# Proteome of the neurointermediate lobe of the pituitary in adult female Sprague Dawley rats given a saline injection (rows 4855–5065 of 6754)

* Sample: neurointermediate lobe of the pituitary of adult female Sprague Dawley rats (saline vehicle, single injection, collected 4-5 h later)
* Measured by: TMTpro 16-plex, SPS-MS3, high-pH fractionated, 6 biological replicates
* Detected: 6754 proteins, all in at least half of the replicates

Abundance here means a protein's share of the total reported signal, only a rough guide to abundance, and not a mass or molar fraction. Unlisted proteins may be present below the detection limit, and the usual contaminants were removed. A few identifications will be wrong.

| rank | symbol | description | amount (ppm) |
| --- | --- | --- | --- |
| 4855 | Fads1 | Acyl-CoA (8-3)-desaturase | 26 |
| 4856 | Prkaa2 | 5'-AMP-activated protein kinase catalytic subunit alpha-2 | 26 |
| 4857 | Traf3ip1 | TRAF3-interacting protein 1 | 26 |
| 4858 | Stn1 | CST complex subunit STN1 | 26 |
| 4859 | Bace1 | Beta-secretase 1 | 26 |
| 4860 | Uckl1 | Uridine-cytidine kinase 1-like 1 | 26 |
| 4861 | Farp2 | FERM, ARH/RhoGEF and pleckstrin domain protein 2 | 26 |
| 4862 | Grk3 | G protein-coupled receptor kinase | 26 |
| 4863 | Pcp4l1 | Purkinje cell protein 4-like 1 | 26 |
| 4864 | Erf | Ets2 repressor factor | 26 |
| 4865 | Cars2 | Cysteinyl-tRNA synthetase 2, mitochondrial | 26 |
| 4866 | Scara3 | Scavenger receptor class A, member 3 | 26 |
| 4867 | Tubb1 | Tubulin beta chain | 26 |
| 4868 | Ncbp2as2 | NCBP2 antisense 2 (head to head) | 26 |
| 4869 | Npm3 | Nucleophosmin/nucleoplasmin, 3 | 26 |
| 4870 | Mllt11 | Protein AF1q | 26 |
| 4871 | Ntrk2 | BDNF/NT-3 growth factors receptor | 26 |
| 4872 | Fdxr | NADPH:adrenodoxin oxidoreductase, mitochondrial | 26 |
| 4873 | Zfp706 | Zinc finger protein 706 | 26 |
| 4874 | Nup35 | Nucleoporin NUP35 | 26 |
| 4875 | Bdh1 | D-beta-hydroxybutyrate dehydrogenase, mitochondrial | 26 |
| 4876 | Dnajb6 | DnaJ homolog subfamily B member 6 | 26 |
| 4877 | Nudt19 | Acyl-coenzyme A diphosphatase NUDT19 | 26 |
| 4878 | Maneal | Mannosidase, endo-alpha-like | 26 |
| 4879 | LOC100360940 | Direct IAP-binding protein with low pI | 26 |
| 4880 | Ss18 | SS18 subunit of BAF chromatin-remodeling complex | 26 |
| 4881 | Akr1e2 | 1,5-anhydro-D-fructose reductase | 26 |
| 4882 | Dennd5a | DENN domain-containing protein 5A | 26 |
| 4883 | A0A8I6AKD4 | Uncharacterized protein | 26 |
| 4884 | Cybb | Cytochrome b-245, beta polypeptide | 26 |
| 4885 | Xpo4 | Exportin 4 | 26 |
| 4886 | Tle3 | Transducin-like enhancer protein 3 | 26 |
| 4887 | Ppip5k2 | Inositol hexakisphosphate and diphosphoinositol-pentakisphosphate kinase | 26 |
| 4888 | Tcirg1 | V-type proton ATPase subunit a | 26 |
| 4889 | Elmod2 | ELMO domain-containing 2 | 26 |
| 4890 | Slc11a2 | Natural resistance-associated macrophage protein 2 | 26 |
| 4891 | Hddc2 | 5'-deoxynucleotidase HDDC2 | 26 |
| 4892 | Tmem59 | Transmembrane protein 59 | 26 |
| 4893 | Mrpl17 | Large ribosomal subunit protein bL17m | 26 |
| 4894 | Atcay | Caytaxin | 26 |
| 4895 | Timmdc1 | Complex I assembly factor TIMMDC1, mitochondrial | 26 |
| 4896 | Mrps18b | 28S ribosomal protein S18b, mitochondrial | 26 |
| 4897 | Asah2 | Neutral ceramidase | 26 |
| 4898 | Yars2 | Tyrosine--tRNA ligase, mitochondrial | 26 |
| 4899 | Pcdhga2 | Protocadherin gamma a2 | 26 |
| 4900 | Poldip2 | DNA polymerase delta-interacting protein 2 | 26 |
| 4901 | Shank2 | SH3 and multiple ankyrin repeat domains protein 2 | 26 |
| 4902 | Fam20c | FAM20C | 26 |
| 4903 | Pym1 | PYM homolog 1, exon junction complex-associated factor | 25 |
| 4904 | Eif1ax | Eukaryotic translation initiation factor 1A, X-linked | 25 |
| 4905 | Nop2 | NOP2 nucleolar protein | 25 |
| 4906 | Ints6 | Integrator complex subunit 6 | 25 |
| 4907 | Vamp3 | Vesicle-associated membrane protein 3 | 25 |
| 4908 | Sugct | Succinyl-CoA:glutarate CoA-transferase | 25 |
| 4909 | Eya3 | Eyes absent homolog | 25 |
| 4910 | Atp2a3 | Calcium-transporting ATPase | 25 |
| 4911 | Gtf3c3 | General transcription factor IIIC subunit 3 | 25 |
| 4912 | Triobp | TRIO and F-actin-binding protein | 25 |
| 4913 | G4 | Uncharacterized protein C6orf47 homolog | 25 |
| 4914 | Nf2 | Merlin | 25 |
| 4915 | Cers2 | Ceramide synthase 2 | 25 |
| 4916 | Ints9 | Integrator complex subunit 9 | 25 |
| 4917 | Grk6 | G protein-coupled receptor kinase | 25 |
| 4918 | RGD1308134 | Similar to RIKEN cDNA 1110020A23 | 25 |
| 4919 | Dcakd | Dephospho-CoA kinase domain-containing protein | 25 |
| 4920 | Ppil4 | Peptidyl-prolyl cis-trans isomerase | 25 |
| 4921 | Emc2 | ER membrane protein complex subunit 2 | 25 |
| 4922 | Itgb3 | Integrin beta | 25 |
| 4923 | Plekhg5 | Pleckstrin homology domain-containing family G member 5 | 25 |
| 4924 | Psme3 | Glucose-6-phosphatase catalytic subunit 1 | 25 |
| 4925 | Dhx37 | DEAH-box helicase 37 | 25 |
| 4926 | Kti12 | Protein KTI12 homolog | 25 |
| 4927 | Trappc2b | Trafficking protein particle complex subunit 2B | 25 |
| 4928 | Pdf | Peptide deformylase | 25 |
| 4929 | A0A8I5ZRJ6 | Uncharacterized protein | 25 |
| 4930 | Adgrg1 | Adhesion G-protein coupled receptor G1 | 25 |
| 4931 | Q5M951 | UPF0688 protein C1orf174 homolog | 25 |
| 4932 | Vstm2l | V-set and transmembrane domain-containing 2-like | 25 |
| 4933 | Nsdhl | Sterol-4-alpha-carboxylate 3-dehydrogenase, decarboxylating | 25 |
| 4934 | Kazn | Kazrin | 25 |
| 4935 | Inpp4b | Type II inositol 3,4-bisphosphate 4-phosphatase | 25 |
| 4936 | Map3k4 | Mitogen-activated protein kinase kinase kinase 4 | 25 |
| 4937 | Wipf3 | WAS/WASL-interacting protein family member 3 | 25 |
| 4938 | Ostm1 | Osteoclastogenesis-associated transmembrane protein 1 | 25 |
| 4939 | Zfand2b | AN1-type zinc finger protein 2B | 25 |
| 4940 | Naprt | Nicotinate phosphoribosyltransferase | 25 |
| 4941 | Fkbp1a | Peptidyl-prolyl cis-trans isomerase FKBP1A | 25 |
| 4942 | Rbm28 | RNA binding motif protein 28 (Predicted), isoform CRA_b | 25 |
| 4943 | Ints10 | Integrator complex subunit 10 | 25 |
| 4944 | Crtapl1 | Cartilage-associated protein-like 1 | 25 |
| 4945 | Nop14 | NOP14 nucleolar protein | 25 |
| 4946 | Drap1 | Dr1-associated corepressor | 25 |
| 4947 | Gkap1 | G kinase-anchoring protein 1 | 25 |
| 4948 | Wdr45 | WD repeat domain phosphoinositide-interacting protein 4 | 25 |
| 4949 | Pts | 6-pyruvoyl tetrahydrobiopterin synthase | 25 |
| 4950 | Mcc | MCC regulator of WNT-signaling pathway | 25 |
| 4951 | Hgfac | HGF activator | 25 |
| 4952 | Sbf2 | SET-binding factor 2 | 25 |
| 4953 | Pgs1 | Phosphatidylglycerophosphate synthase 1 | 25 |
| 4954 | A0A8I6B4A1 | Uncharacterized protein | 25 |
| 4955 | Selenom | Selenoprotein M | 25 |
| 4956 | Ppp1r3f | Protein phosphatase 1, regulatory subunit 3F | 25 |
| 4957 | Gale | UDP-glucose 4-epimerase | 25 |
| 4958 | Mrpl44 | Mitochondrial ribosomal protein L44 | 25 |
| 4959 | Asf1a | Anti-silencing function 1A histone chaperone | 25 |
| 4960 | Tsc22d4 | TSC22 domain family protein 4 | 25 |
| 4961 | Cdc40 | Cdc40 protein | 25 |
| 4962 | Hdac8 | Histone deacetylase 8 | 25 |
| 4963 | A0A8I5ZN48 | Uncharacterized protein | 25 |
| 4964 | Eipr1 | EARP and GARP complex-interacting protein 1 | 25 |
| 4965 | Dnaaf5 | Dynein, axonemal, assembly factor 5 | 24 |
| 4966 | Lamtor2 | Late endosomal/lysosomal adaptor, MAPK and MTOR activator 2 | 24 |
| 4967 | Pwwp3b | Melanoma associated antigen (Mutated) 1-like 1 | 24 |
| 4968 | Rnf146 | E3 ubiquitin-protein ligase | 24 |
| 4969 | Dcaf8 | DDB1- and CUL4-associated factor 8 | 24 |
| 4970 | Slc37a4 | Solute carrier family 37 member 4 | 24 |
| 4971 | Stag1 | Stromal antigen 1 | 24 |
| 4972 | Mgat3 | Beta-1,4-mannosyl-glycoprotein 4-beta-N-acetylglucosaminyltransferase | 24 |
| 4973 | Gpat3 | Glycerol-3-phosphate acyltransferase 3 | 24 |
| 4974 | Fabp7 | Fatty acid-binding protein, brain | 24 |
| 4975 | Cndp1 | Beta-Ala-His dipeptidase | 24 |
| 4976 | Sdc2 | Syndecan | 24 |
| 4977 | Mapk8 | Mitogen-activated protein kinase 8 | 24 |
| 4978 | Tapbp | TAP binding protein, isoform CRA_a | 24 |
| 4979 | Exosc2 | Ribosomal RNA-processing protein 4 | 24 |
| 4980 | Nsd1 | Nuclear receptor-binding SET domain protein 1 | 24 |
| 4981 | Tial1 | Tia1 cytotoxic granule-associated RNA-binding protein-like 1 | 24 |
| 4982 | Anks3 | Ankyrin repeat and SAM domain-containing protein 3 | 24 |
| 4983 | Tex264 | Testis expressed gene 264 homolog (Mouse), isoform CRA_a | 24 |
| 4984 | Fbxo21 | F-box protein 21 | 24 |
| 4985 | Stx17 | Syntaxin-17 | 24 |
| 4986 | Herpud1 | Homocysteine-inducible ER protein with ubiquitin-like domain 1 | 24 |
| 4987 | Sharpin | Sharpin | 24 |
| 4988 | Hace1 | E3 ubiquitin-protein ligase HACE1 | 24 |
| 4989 | Nudt8 | Nudix hydrolase 8 | 24 |
| 4990 | Sh3bgrl2 | SH3 domain-binding glutamic acid-rich-like protein | 24 |
| 4991 | Atp7a | Copper-transporting ATPase 1 | 24 |
| 4992 | Slc44a2 | Choline transporter-like protein 2 | 24 |
| 4993 | Plpp1 | Phospholipid phosphatase 1 | 24 |
| 4994 | Lrrc75a | Leucine-rich repeat-containing 75A | 24 |
| 4995 | Cdk4 | Cyclin-dependent kinase 4 | 24 |
| 4996 | Cept1 | Choline/ethanolamine phosphotransferase 1, isoform CRA_b | 24 |
| 4997 | Timp3 | Metalloproteinase inhibitor 3 | 24 |
| 4998 | Chd5 | Chromodomain-helicase-DNA-binding protein 5 | 24 |
| 4999 | Akt3 | Non-specific serine/threonine protein kinase | 24 |
| 5000 | Aar2 | Protein AAR2 homolog | 24 |
| 5001 | Gab2 | GRB2-associated-binding protein 2 | 24 |
| 5002 | Pold1 | DNA polymerase | 24 |
| 5003 | Rfc4 | Replication factor C (Activator 1) 4 (Predicted), isoform CRA_a | 24 |
| 5004 | Prmt8 | Protein arginine methyltransferase 8 | 24 |
| 5005 | Riok3 | RIO kinase 3 | 24 |
| 5006 | Trim66 | Tripartite motif-containing 66 | 24 |
| 5007 | Tbc1d22a | TBC1 domain family, member 22a | 24 |
| 5008 | Prorp | Mitochondrial ribonuclease P catalytic subunit | 24 |
| 5009 | Txnrd3 | Thioredoxin-disulfide reductase | 24 |
| 5010 | Ctdsp1 | Protein-serine/threonine phosphatase | 24 |
| 5011 | Cwf19l2 | CWF19-like cell cycle control factor 2 | 24 |
| 5012 | Mt1 | Metallothionein-1 | 24 |
| 5013 | Scoc | Short coiled-coil protein | 24 |
| 5014 | Smim20 | Small integral membrane protein 20 | 24 |
| 5015 | Xylb | Xylulose kinase | 24 |
| 5016 | Rbm15 | RCG28930, isoform CRA_b | 24 |
| 5017 | Taok2 | Serine/threonine-protein kinase TAO2 | 24 |
| 5018 | Mettl26 | Methyltransferase-like 26 | 24 |
| 5019 | Mlh1 | DNA mismatch repair protein Mlh1 | 24 |
| 5020 | Pcdh8 | Protocadherin-8 | 24 |
| 5021 | Mcrip1 | Mapk-regulated corepressor-interacting protein 1 | 24 |
| 5022 | Capg | Macrophage-capping protein | 24 |
| 5023 | Rragd | Ras-related GTP-binding protein | 23 |
| 5024 | Pank1 | Pantothenate kinase 1 | 23 |
| 5025 | Cdipt | CDP-diacylglycerol--inositol 3-phosphatidyltransferase | 23 |
| 5026 | Ube2k | Ubiquitin-conjugating enzyme E2K | 23 |
| 5027 | Mgst1 | Microsomal glutathione S-transferase 1 | 23 |
| 5028 | AABR07028748.1 | Gp_dh_N domain-containing protein | 23 |
| 5029 | Erich3 | Glutamate-rich 3 | 23 |
| 5030 | Pcdh17 | Protocadherin 17 | 23 |
| 5031 | Appl2 | DCC-interacting protein 13-beta | 23 |
| 5032 | Cd55 | CD55 molecule (Cromer blood group) | 23 |
| 5033 | C2cd4c | C2 calcium-dependent domain-containing 4C | 23 |
| 5034 | Xpnpep3 | Xaa-Pro aminopeptidase 3 | 23 |
| 5035 | Tmem205 | Transmembrane protein 205 | 23 |
| 5036 | Meaf6 | MYST/Esa1-associated factor 6 | 23 |
| 5037 | Esam | Endothelial cell-selective adhesion molecule | 23 |
| 5038 | Acvr1 | Activin receptor type-1 | 23 |
| 5039 | RGD1359108 | Similar to RIKEN cDNA 3110043O21 | 23 |
| 5040 | Znfx1 | Zinc finger, NFX1-type-containing 1 | 23 |
| 5041 | Tm9sf1 | Transmembrane 9 superfamily member 1 | 23 |
| 5042 | Dyrk1a | Dual-specificity tyrosine-phosphorylation-regulated kinase 1A | 23 |
| 5043 | Ncoa1 | Nuclear receptor coactivator | 23 |
| 5044 | Spats2l | SPATS2-like protein | 23 |
| 5045 | Zfyve19 | Zinc finger FYVE-type-containing 19 | 23 |
| 5046 | S100a4 | Protein S100-A4 | 23 |
| 5047 | Sqle | Squalene monooxygenase | 23 |
| 5048 | Adck5 | AarF domain-containing kinase 5 | 23 |
| 5049 | Sowahc | Sosondowah ankyrin repeat domain family member C | 23 |
| 5050 | Bicd1 | BICD cargo adaptor 1 | 23 |
| 5051 | Mrps33 | Mitochondrial ribosomal protein S33 | 23 |
| 5052 | Taok3 | Serine/threonine-protein kinase TAO3 | 23 |
| 5053 | Retsat | All-trans-13,14-dihydroretinol saturase, isoform CRA_b | 23 |
| 5054 | Fyttd1 | UAP56-interacting factor | 23 |
| 5055 | RGD1560212 | Similar to DNA segment, Chr 18, Wayne State University 98, expressed | 23 |
| 5056 | Fam107a | Actin-associated protein FAM107A | 23 |
| 5057 | Snx14 | Sorting nexin 14 | 23 |
| 5058 | Srsf6 | Serine/arginine-rich splicing factor 6 | 23 |
| 5059 | Chd2 | DNA helicase | 23 |
| 5060 | Calcrl | Calcitonin gene-related peptide type 1 receptor | 23 |
| 5061 | LOC108348114 | Tetratricopeptide repeat domain 39A | 23 |
| 5062 | Amz2 | Archaemetzincin-2 | 23 |
| 5063 | Ppcs | Phosphopantothenoylcysteine synthetase | 23 |
| 5064 | Cfap20 | Cilia- and flagella-associated protein 20 | 23 |
| 5065 | Sybu | Syntabulin | 23 |